**LRPPRC Leucine rich pentatricopeptide repeat containing in Sus scrofa [I3LIC2]**

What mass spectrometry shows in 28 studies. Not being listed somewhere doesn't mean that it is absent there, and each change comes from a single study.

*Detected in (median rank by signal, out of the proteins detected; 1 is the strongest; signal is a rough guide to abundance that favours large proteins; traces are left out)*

- anterior pituitary cells — rank 37 of 6400 (1 study)
- IPEC-J2 cells (Sus scrofa with Salmonella enterica) — rank 62 of 2100 (1 study)
- IPEC-J2 cells — rank 91 of 2000 (1 study)
- granulosa cells — rank 140 of 3700 (2 studies, 55 to 230)
- left atrium — rank 210 of 5200 (1 study)
- right ventricle — rank 220 of 5000 (1 study)
- right atrium — rank 230 of 5200 (1 study)
- left ventricle — rank 230 of 5000 (1 study)
- cerebral cortex — rank 340 of 4600 (1 study)
- pancreatic ductal organoids — rank 490 of 8300 (1 study)
- kidney — rank 320 of 3300 (1 study)
- caudate nucleus — rank 410 of 5100 (1 study)
- proximal colon — rank 350 of 3500 (1 study)
- ileum — rank 380 of 3300 (1 study)
- cecum — rank 460 of 3500 (1 study)
- peripheral blood mononuclear cells — rank 410 of 2800 (1 study)
- jejunum — rank 500 of 3500 (1 study)
- jejunum (Sus scrofa domesticus with Porcine epidemic diarrhea virus) — rank 350 of 1300 (1 study)
- duodenum — rank 590 of 3500 (1 study)
- heart left ventricle — rank 510 of 2400 (2 studies, 360 to 660)
- distal colon — rank 620 of 3200 (1 study)
- skeletal muscle — rank 610 of 3000 (1 study)
- vocal fold — rank 460 of 1600 (1 study)
- longissimus dorsi muscle — rank 830 of 5100 (1 study)
- heart — rank 620 of 2400 (1 study)
- jejunum — rank 470 of 1300 (1 study)
- bladder urothelium — rank 320 of 490 (1 study)
- endometrium — rank 1100 of 5100 (1 study)
- liver — rank 1200 of 5600 (1 study)
- stomach pylorus — rank 920 of 3000 (1 study)
- stomach fundus — rank 860 of 2400 (1 study)
- airway leukocytes — rank 900 of 2400 (1 study)
- pancreas — rank 1700 of 6500 (2 studies, 1100 to 2300)
- lung lower lobe — rank 1500 of 3200 (1 study)
- lung upper lobe — rank 1400 of 2900 (1 study)
- lung — rank 1700 of 4200 (2 studies, 1600 to 1900)
- breast — rank 1300 of 2200 (1 study)
- lung — rank 2200 of 4600 (1 study)

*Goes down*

- 360 days vs 60 days of age [backfat of Ningxiang barrow pigs]: 1.3-fold (n=3)
- 6 months vs 0 months old, large-body Lijiang pigs [longissimus dorsi muscle of large-body Lijiang pigs]: 2.2-fold (n=3)
- 6 months vs 0 months old, small-body Lijiang pigs [longissimus dorsi muscle of small-body Lijiang pigs]: 1.9-fold (n=3)